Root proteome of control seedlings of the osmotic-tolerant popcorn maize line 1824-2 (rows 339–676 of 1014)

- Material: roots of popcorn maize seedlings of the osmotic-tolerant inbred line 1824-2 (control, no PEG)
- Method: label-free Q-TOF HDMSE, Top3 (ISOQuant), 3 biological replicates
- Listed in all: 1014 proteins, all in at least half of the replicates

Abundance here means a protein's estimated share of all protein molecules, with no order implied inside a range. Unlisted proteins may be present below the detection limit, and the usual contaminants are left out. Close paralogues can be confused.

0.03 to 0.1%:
- A0A804LD34 Small ribosomal subunit protein uS2
- A0A804MEV0 Ras-related protein RABB1c
- A0A804MVQ2 Patatin
- A0A804NRX6 thioredoxin-dependent peroxiredoxin
- A0A804NTK6 Phenylalanine ammonia-lyase
- A0A804P6Y3 Low-specificity L-threonine aldolase 1
- A0A804R3J8 Pyruvate kinase
- A0A804UAX0 GST N-terminal domain-containing protein
- AMADH1A Aldehyde dehydrogenase domain-containing protein
- AO2 Indole-3-acetaldehyde oxidase
- atp8 H(+)-transporting two-sector ATPase
- BIPE3 Luminal-binding protein 3
- BMY1 Beta-amylase
- C4J473 oligopeptidase A
- ccoaomt1 caffeoyl-CoA O-methyltransferase
- CGTb Glycosyltransferase
- CHI Chalcone--flavanone isomerase
- CHIA Endochitinase A
- CHIB Endochitinase B
- CYP71Z16 Dolabradiene monooxygenase
- glossy8 B-keto acyl reductase
- GST1 Glutathione S-transferase 1
- IRL Isoflavone reductase homolog IRL
- K7UCH1 CCT-theta
- LIP Malate synthase, glyoxysomal
- LOC100037748 Tr-type G domain-containing protein
- LOC100037824 Insect resistance3
- LOC100191234 diaminopimelate epimerase
- LOC100191301 Nitronate monooxygenase domain-containing protein
- LOC100191362 Reticulon-like protein
- LOC100191365 Pyruvate kinase
- LOC100191418 Putative beta-D-xylosidase 7
- LOC100191453 NADH dehydrogenase [ubiquinone] iron-sulfur protein 1 mitochondrial
- LOC100191520 Mitochondrial-processing peptidase subunit beta mitochondrial
- LOC100191591 Alkaline/neutral invertase
- LOC100191638 Late embryogenesis abundant protein group 2
- LOC100191681 60S ribosomal protein L2
- LOC100191841 Isocitrate dehydrogenase
- LOC100191966 Uncharacterized protein
- LOC100192017 aminodeoxychorismate lyase
- LOC100192106 Patellin-5
- LOC100192462 Aspartyl protease AED3
- LOC100192468 quinol--cytochrome-c reductase
- LOC100192522 Chitinase 1
- LOC100192586 cinnamyl-alcohol dehydrogenase
- LOC100192654 Methanethiol oxidase
- LOC100192778 60S ribosomal protein L22-2
- LOC100192829 Enoyl-[acyl-carrier-protein] reductase
- LOC100193000 Triosephosphate isomerase_ chloroplastic
- LOC100193220 Putative aldehyde dehydrogenase MIS1
- LOC100193447 UDP-glucuronate decarboxylase
- LOC100193491 Malate dehydrogenase
- LOC100193705 alanine transaminase
- LOC100193726 Coatomer subunit gamma
- LOC100193804 40S ribosomal protein S12
- LOC100194138 Coatomer subunit gamma
- LOC100194158 Protein transport protein Sec24-like
- LOC100194311 Proteasome subunit beta
- LOC100194344 Large ribosomal subunit protein uL15/eL18 domain-containing protein
- LOC100194386 Shikimate O-hydroxycinnamoyltransferase
- LOC100216577 Coatomer WD associated region domain-containing protein
- LOC100216593 Eukaryotic translation initiation factor 3 subunit B
- LOC100217047 Ras-related protein RABB1a
- LOC100217058 Translocon Sec61/SecY plug domain-containing protein
- LOC100217069 Nascent polypeptide-associated complex subunit alpha-like protein 3
- LOC100217223 Diaminopimelate decarboxylase
- LOC100217241 D-isomer specific 2-hydroxyacid dehydrogenase family protein
- LOC100272258 Alpha/beta hydrolase fold-3 domain-containing protein
- LOC100272302 inorganic diphosphatase
- LOC100272402 proline--tRNA ligase
- LOC100272522 Alkaline/neutral invertase
- LOC100272563 methenyltetrahydrofolate cyclohydrolase
- LOC100272570 Oxysterol-binding protein-related protein 3B
- LOC100272625 Fumarylacetoacetate (FAA) hydrolase family
- LOC100272649 acid phosphatase
- LOC100272769 26S protease regulatory subunit 7 homolog A
- LOC100272777 3-hydroxyisobutyryl-CoA hydrolase
- LOC100272855 T-complex protein 1 subunit eta
- LOC100272866 spermidine synthase
- LOC100272867 Phosphomannomutase
- LOC100272870 Acidic endochitinase
- LOC100272886 Eukaryotic translation initiation factor 3 subunit F
- LOC100272953 Isopropylmalate dehydrogenase-like domain-containing protein
- LOC100272979 3-dehydroquinate synthase
- LOC100272983 indole-3-glycerol-phosphate synthase
- LOC100273043 Glycosyltransferase
- LOC100273121 Carboxypeptidase
- LOC100273202 Carboxypeptidase
- LOC100273222 Ras-related protein RABE1c
- LOC100273263 cinnamyl-alcohol dehydrogenase
- LOC100273341 Ribosomal protein S18
- LOC100273405 Elongation factor Tu
- LOC100273417 V-type proton ATPase subunit E3
- LOC100273441 arginine--tRNA ligase
- LOC100273498 Omega-hydroxypalmitate O-feruloyl transferase
- LOC100273624 Tropinone reductase-like protein
- LOC100273650 Putative carboxylesterase 8
- LOC100273658 Tubulin beta chain
- LOC100273774 isoleucine--tRNA ligase
- LOC100273868 ATP citrate synthase
- LOC100273881 Dolichyl-diphosphooligosaccharide--protein glycosyltransferase subunit 2
- LOC100273907 Lysine--tRNA ligase
- LOC100274039 Early nodulin-like protein 16
- LOC100274092 Dolichyl-diphosphooligosaccharide--protein glycosyltransferase 48 kDa subunit
- LOC100274264 Malate dehydrogenase
- LOC100274265 dihydropyrimidine dehydrogenase (NADP(+))
- LOC100274392 Phenolic glucoside malonyltransferase 2
- LOC100274416 V-type proton ATPase subunit C
- LOC100274442 ADP/ATP translocase
- LOC100274443 26S proteasome non-ATPase regulatory subunit 1 homolog
- LOC100274607 Beta-galactosidase
- LOC100275557 NADH:ubiquinone reductase (non-electrogenic)
- LOC100276245 Peroxidase
- LOC100276531 Aminotransferase class I/classII domain-containing protein
- LOC100276755 Stress-response A/B barrel domain-containing protein UP3
- LOC100279566 Subtilisin-like protease SBT1.4
- LOC100279573 Citrate synthase
- LOC100279871 fumarate hydratase
- LOC100279930 Succinate dehydrogenase [ubiquinone] flavoprotein subunit_ mitochondrial
- LOC100279948 Beta-galactosidase
- LOC100280071 Beta-glucosidase
- LOC100280155 Phospholipase D
- LOC100280177 Small ribosomal subunit protein uS8c
- LOC100280237 Ribonuclease
- LOC100280242 Peptidase M1 family protein
- LOC100280404 NADH dehydrogenase [ubiquinone] iron-sulfur protein 1 mitochondrial
- LOC100280467 Putative voltage-gated potassium channel subunit beta
- LOC100280503 eIF3h C-terminal domain-containing protein
- LOC100280536 Protein DJ-1 homolog D
- LOC100280624 dihydrolipoyllysine-residue succinyltransferase
- LOC100280631 Serpin domain-containing protein
- LOC100280657 Large ribosomal subunit protein uL4 C-terminal domain-containing protein
- LOC100281089 4-coumarate--CoA ligase
- LOC100281485 asparagine--tRNA ligase
- LOC100281695 3-hydroxyacyl-CoA dehydrogenase
- LOC100281806 Heat shock cognate 70 kDa protein 2
- LOC100282124 Peroxidase
- LOC100282190 Pyrophosphate--fructose 6-phosphate 1-phosphotransferase subunit beta
- LOC100282318 NAD(P)H dehydrogenase (quinone)
- LOC100282332 Vacuolar protein sorting 26
- LOC100282341 Probable methylthioribulose-1-phosphate dehydratase
- LOC100282503 Lactate/malate dehydrogenase N-terminal domain-containing protein
- LOC100282671 T-complex protein 1 subunit epsilon
- LOC100282690 NAD-dependent epimerase/dehydratase domain-containing protein
- LOC100282706 Proteasome subunit alpha type
- LOC100282717 Small ribosomal subunit protein eS1
- LOC100282835 Protein SRG1
- LOC100282878 Diphosphomevalonate decarboxylase
- LOC100283015 S-methyl-5-thioribose kinase
- LOC100283201 NAD(P)H dehydrogenase (quinone)
- LOC100283354 Prolyl carboxypeptidase like protein
- LOC100283365 HXXXD-type acyl-transferase family protein
- LOC100283376 3-isopropylmalate dehydrogenase
- LOC100283424 Putative carboxylesterase 2
- LOC100283449 Beta alanine synthase1
- LOC100283462 FAD dependent oxidoreductase domain-containing protein
- LOC100283655 60S ribosomal protein L13a-1
- LOC100283694 NAD(P)-linked oxidoreductase superfamily protein
- LOC100283762 TRASH domain-containing protein
- LOC100283878 Actin-7
- LOC100283947 Calnexin
- LOC100284027 Carnitine racemase/ catalytic
- LOC100284266 W2 domain-containing protein
- LOC100284305 ADP/ATP translocase
- LOC100284394 Glutamate decarboxylase
- LOC100284590 Patellin-5
- LOC100284697 RNA helicase
- LOC100284700 PCI domain-containing protein
- LOC100284805 10-deacetylbaccatin III 10-O-acetyltransferase
- LOC100284826 succinate--CoA ligase (ADP-forming)
- LOC100284846 NAD-dependent epimerase/dehydratase domain-containing protein
- LOC100284848 GDSL esterase/lipase
- LOC100284902 Aconitase/3-isopropylmalate dehydratase large subunit alpha/beta/alpha domain-containing protein
- LOC100285183 Subtilisin-like protease
- LOC100285213 Heat shock 70 kDa protein 14
- LOC100285259 Alpha-1_4 glucan phosphorylase
- LOC100285285 Cytochrome P450 family 87 subfamily A polypeptide 6
- LOC100285342 Short-chain type dehydrogenase/reductase
- LOC100285412 Dynamin-related protein 5A
- LOC100285577 Peroxidase
- LOC100285769 60S ribosomal protein L30
- LOC100285843 Glucosamine/galactosamine-6-phosphate isomerase domain-containing protein
- LOC100285887 L-ascorbate peroxidase
- LOC100285961 T-complex protein 1 subunit gamma
- LOC100286168 Uncharacterized protein
- LOC100304315 Aconitate hydratase
- LOC100304373 4-coumarate--CoA ligase
- LOC100381530 T-complex protein 1 subunit delta
- LOC100381658 phosphoglycerate mutase (2_3-diphosphoglycerate-independent)
- LOC100381933 E1 ubiquitin-activating enzyme
- LOC100382048 Transmembrane protein 214-A
- LOC100382103 26S proteasome non-ATPase regulatory subunit 12 homolog B
- LOC100382413 Actin-interacting protein 1-2
- LOC100382493 CCT-theta
- LOC100382554 Benzoxazinone synthesis4
- LOC100382650 3-hydroxyisobutyryl-CoA hydrolase
- LOC100382844 Gamma carbonic anhydrase 2 mitochondrial
- LOC100383492 alpha-amylase
- LOC100383563 glycerophosphodiester phosphodiesterase
- LOC100383599 Dihydrolipoyl dehydrogenase
- LOC100383847 2-oxoglutarate dehydrogenase_ mitochondrial
- LOC100384441 Peroxidase
- LOC100384492 Tr-type G domain-containing protein
- LOC100384793 alanine transaminase
- LOC100501088 GDSL esterase/lipase
- LOC100501384 MA3 domain-containing protein
- LOC100501486 Malic enzyme
- LOC100501719 Dihydrolipoyl dehydrogenase
- LOC100502086 Tubulin beta chain
- LOC100502231 Plasma membrane ATPase
- LOC100502273 Ras-related protein18A1
- LOC100856942 Thioredoxin
- LOC103626464 GDSL esterase/lipase
- LOC103627358 glycerophosphodiester phosphodiesterase
- LOC103627523 tripeptidyl-peptidase II
- LOC103630277 Importin N-terminal domain-containing protein
- LOC103630689 threonine synthase
- LOC103635265 Methylesterase 3
- LOC103636016 Carbamoyl-phosphate synthase large chain chloroplastic
- LOC103639126 Beta-adaptin-like protein
- LOC103641407 Putative WD40-like beta propeller repeat family protein
- LOC103641592 Clp R domain-containing protein
- LOC103643996 Aluminum induced protein with YGL and LRDR motifs
- LOC103644157 Aldehyde oxidase4
- LOC103645585 TOG domain-containing protein
- LOC103645845 UDP-glycosyltransferase 89B1
- LOC103645944 4-aminobutyrate--pyruvate transaminase
- LOC103647355 leucine--tRNA ligase
- LOC103647611 Cytochrome P450 71A26
- LOC103647881 Peroxidase
- LOC103648195 NAD(P)-binding Rossmann-fold superfamily protein
- LOC103649588 EF-hand domain-containing protein
- LOC103650892 60S ribosomal protein L5-1 homolog a
- LOC103651223 Phosphotransferase
- LOC103651348 glutamate synthase (NADH)
- LOC103652905 Protein transport protein SEC23
- LOC103653691 60S ribosomal protein L6
- LOC103653801 Adenosine kinase
- LOC103654004 Enhancer of mRNA-decapping protein 4
- LOC103654182 Nudix hydrolase 3
- LOC103654814 Coatomer subunit beta'
- LOC118476033 Mitochondrial carnitine/acylcarnitine carrier-like protein
- LOC118476174 Serine hydroxymethyltransferase
- LOC541703 beta-glucosidase
- LOC541810 Coatomer subunit delta
- LOC541834 Glutathione S-transferase
- LOC541888 Aquaporin PIP2-1
- LOC541946 Glycine cleavage system P protein
- LOC541990 glutathione transferase
- LOC542048 Plasma membrane ATPase
- LOC542144 Mitogen-activated protein kinase
- LOC542146 RNA helicase
- LOC542159 UDP-D-apiose/UDP-D-xylose synthase 2
- LOC542177 Pyruvate kinase
- LOC542205 DANA2
- LOC542230 Catalase
- LOC542285 14-3-3-like protein
- LOC542319 acetyl-CoA carboxylase
- LOC542331 Malic enzyme
- LOC542382 Globulin-2
- LOC542459 S-(hydroxymethyl)glutathione dehydrogenase
- LOC542464 Peroxidase
- LOC542519 peptidylprolyl isomerase
- LOC542599 Sugar phosphate transporter domain-containing protein
- LOC542653 Cupin type-1 domain-containing protein
- LOC542734 Glutathione S-transferase
- LOC606410 Protein disulfide-isomerase
- lox10 Lipoxygenase
- lox4 Lipoxygenase
- LOX6 Lipoxygenase
- nad7 NAD(P)H dehydrogenase subunit H
- NFR NADH-cytochrome b5 reductase
- P09004 ATP synthase protein MI25
- PBC1_0 Proteasome subunit beta
- PDI Protein disulfide-isomerase
- PDIL2-1 protein disulfide-isomerase
- PER1 1-Cys peroxiredoxin PER1
- PER66 Peroxidase 66
- PIP2-5 Aquaporin PIP2-5
- PURA Adenylosuccinate synthetase_ chloroplastic
- rf1-C1-g4 CCT-beta
- rf2b Aldehyde dehydrogenase2
- rf2c Aldehyde dehydrogenase3
- RNRL1 Ribonucleoside-diphosphate reductase
- RPP2A Large ribosomal subunit protein P2A
- RPS4 Small ribosomal subunit protein eS4
- vdac2 Outer mitochondrial membrane protein porin
- YPTM2 GTP-binding protein YPTM2
- ZEAMMB73_Zm00001d002853 Putative beta-D-xylosidase 6
- ZEAMMB73_Zm00001d003186 DUF642 domain-containing protein
- ZEAMMB73_Zm00001d003265 Topoisomerase-like protein
- ZEAMMB73_Zm00001d005090 Clathrin heavy chain
- ZEAMMB73_Zm00001d006036 Heat shock 70 kDa protein 9 mitochondrial
- ZEAMMB73_Zm00001d006725 Eukaryotic peptide chain release factor subunit 1-1
- ZEAMMB73_Zm00001d007757 RNA helicase
- ZEAMMB73_Zm00001d008210 Germin-like protein
- ZEAMMB73_Zm00001d008757 Eukaryotic translation initiation factor 3 subunit M
- ZEAMMB73_Zm00001d010500 ERBB-3 BINDING PROTEIN 1
- ZEAMMB73_Zm00001d011526 Ribokinase
- ZEAMMB73_Zm00001d012161 60S ribosomal protein L5-1 homolog b
- ZEAMMB73_Zm00001d012173 fructokinase
- ZEAMMB73_Zm00001d012546 Proteasome subunit alpha type
- ZEAMMB73_Zm00001d013019 Mitochondrial Rho GTPase
- ZEAMMB73_Zm00001d016185 Peroxidase
- ZEAMMB73_Zm00001d016248 Citrate synthase
- ZEAMMB73_Zm00001d016640 TUDOR-SN protein 1
- ZEAMMB73_Zm00001d016659 Acetyl-coenzyme A synthetase
- ZEAMMB73_Zm00001d017494 Expansin-B4
- ZEAMMB73_Zm00001d017639 Chitinase 1
- ZEAMMB73_Zm00001d018389 Transmembrane 9 superfamily member
- ZEAMMB73_Zm00001d023749 Prolyl endopeptidase
- ZEAMMB73_Zm00001d026501 Glutamine synthetase
- ZEAMMB73_Zm00001d028102 Outer mitochondrial membrane protein porin
- ZEAMMB73_Zm00001d028426 40S ribosomal protein S20-1
- ZEAMMB73_Zm00001d029274 Peroxidase
- ZEAMMB73_Zm00001d033591 Heat shock 70 kDa protein 6 chloroplastic
- ZEAMMB73_Zm00001d034630 Leukotriene A-4 hydrolase-like protein
- ZEAMMB73_Zm00001d036565 40S ribosomal protein S14
- ZEAMMB73_Zm00001d036608 alpha-glucosidase
- ZEAMMB73_Zm00001d037521 Acyl-coenzyme A oxidase 4 peroxisomal
- ZEAMMB73_Zm00001d037573 USP family protein
- ZEAMMB73_Zm00001d038741 Pistil-specific extensin-like protein
- ZEAMMB73_Zm00001d038792 Phosphotransferase
- ZEAMMB73_Zm00001d039411 Coatomer subunit alpha
- ZEAMMB73_Zm00001d040702 Peroxidase
- ZEAMMB73_Zm00001d042884 Acyl-coenzyme A oxidase
- ZEAMMB73_Zm00001d044315 V-type proton ATPase subunit
- ZEAMMB73_Zm00001d044614 Clathrin heavy chain
- ZEAMMB73_Zm00001d045450 3-phosphoshikimate 1-carboxyvinyltransferase
- ZEAMMB73_Zm00001d046184 Peroxidase
- ZEAMMB73_Zm00001d046682 Glutaredoxin-dependent peroxiredoxin
- ZEAMMB73_Zm00001d047910 V-type proton ATPase subunit a
- ZEAMMB73_Zm00001d048102 Peptidase beta subunit
- ZEAMMB73_Zm00001d048954 GDP-mannose 3_5-epimerase 2 isoform 1
- ZEAMMB73_Zm00001d049059 Alcohol dehydrogenase 2
- ZEAMMB73_Zm00001d051563 ornithine carbamoyltransferase
- ZEAMMB73_Zm00001d053715 Glycosyltransferase
- Zm00014a_009262 NAD-dependent epimerase/dehydratase domain-containing protein